Title: Gallus gallus HADHB Hydroxyacyl-CoA dehydrogenase trifunctional multienzyme complex subunit beta [E1BTT4]

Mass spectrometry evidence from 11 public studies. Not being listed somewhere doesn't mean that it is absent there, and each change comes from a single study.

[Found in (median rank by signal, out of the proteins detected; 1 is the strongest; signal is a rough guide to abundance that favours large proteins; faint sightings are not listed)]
- liver [rank 47 of 5300 (1 study)]
- chondrogenic micromass culture [rank 220 of 5900 (1 study)]
- midbrain [rank 220 of 5800 (1 study)]
- brain [rank 270 of 6300 (1 study)]
- DT40 cells [rank 380 of 4100 (1 study)]
- breast muscle [rank 220 of 840 (2 studies, 180 to 270)]
- bursa of Fabricius (Gallus gallus with Reticuloendotheliosis virus) [rank 750 of 5600 (1 study)]
- embryonic fibroblasts [rank 690 of 2300 (1 study)]

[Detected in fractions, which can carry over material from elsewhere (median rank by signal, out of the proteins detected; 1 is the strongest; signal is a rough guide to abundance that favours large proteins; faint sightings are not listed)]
- pectoralis major muscle, sarcoplasmic reticulum [rank 140 of 1700 (1 study)]
- DT40 cells, chromatin [rank 1500 of 5700 (1 study)]

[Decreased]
- chondrogenic micromass cultures from chicken embryonic limb bud chondroprogenitor cells | day 6 vs day 1 of chondrogenic culture | 1.8x (n=3)

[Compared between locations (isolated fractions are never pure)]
- Gallus gallus embryo cells | migrasomes (trypsin) vs cell body | 2x higher (n=2)